2,3-Dihydroxyisovaleric acid

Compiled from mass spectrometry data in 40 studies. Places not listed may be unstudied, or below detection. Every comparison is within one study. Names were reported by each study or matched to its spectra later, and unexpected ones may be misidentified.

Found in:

- blood plasma (Homo sapiens)  9 studies
- blood serum (Mus musculus)  4 studies
- blood plasma (Mus musculus)  4 studies
- urine (Homo sapiens)  3 studies
- blood serum (Homo sapiens)  2 studies
- feces (Homo sapiens)  2 studies
- cecal contents (Mus musculus)  2 studies
- lung (Mus musculus)  2 studies
- right ventricle (Rattus norvegicus)  2 studies
- whole animal (Aphaenogaster picea)  1 study
- merozoites (Babesia divergens)  1 study
- skeletal muscle (Bos taurus)  1 study
- blood serum (Canis lupus familiaris)  1 study
- edible part (Capsicum annuum)  1 study
- edible part (Daucus carota)  1 study
- edible part (Fragaria x ananassa)  1 study
- cultured cells (Haemophilus influenzae)  1 study
- blood serum (Homo sapiens with Plasmodium falciparum)  1 study
- cerebrospinal fluid (Homo sapiens)  1 study
- feces (Mus musculus)  1 study
- blood plasma (Mus musculus with Plasmodium chabaudi)  1 study
- cecum (Mus musculus with Escherichia coli)  1 study
- cecum (Mus musculus)  1 study
- heart (Mus musculus)  1 study
- colon contents (Mus musculus)  1 study
- colon mucosa (Mus musculus)  1 study
- bladder (Mus musculus)  1 study
- kidney (Mus musculus)  1 study
- quadriceps muscle (Mus musculus)  1 study
- gastrocnemius muscle (Mus musculus)  1 study
- edible part (Musa acuminata)  1 study
- rumen fluid (Ovis aries)  1 study
- edible part (Prunus persica)  1 study
- blood plasma (Rattus norvegicus)  1 study
- feces (microbial community with Homo sapiens)  1 study

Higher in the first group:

- SC144 vs vehicle, both in monocrotaline rats, in right ventricular free wall of adult male rats: 1.8× (n=10)
- pasture-finished vs grain-finished, in cooked pectoralis profundus muscle of Black Angus cattle: 1.7× (n=17)

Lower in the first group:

- low-dose glucagon infusion 71 h vs before infusion, in blood plasma of healthy adults with overweight or obesity: 1.7× (n=11)
- high-dose glucagon infusion 71 h vs before infusion, in blood plasma of healthy adults with overweight or obesity: 2.3× (n=10)
- high-dose glucagon vs placebo, both at 71 h of infusion, in blood plasma of healthy adults with overweight or obesity: 2.1× (n=10)
- 4-day vegetarian diet vs habitual omnivorous diet, in blood plasma of healthy omnivorous adult women: 2.6× (n=35)
- Plasmodium falciparum malaria vs before infection, in serum of children: 1.8× (n=99)
- amoxicillin vs vehicle, in luminal contents of the distal small intestine of C57BL/6 mice: 11× (n=6)
- 4-day vegetarian diet vs habitual omnivorous diet, in urine of healthy omnivorous adult women: 2.8× (n=35)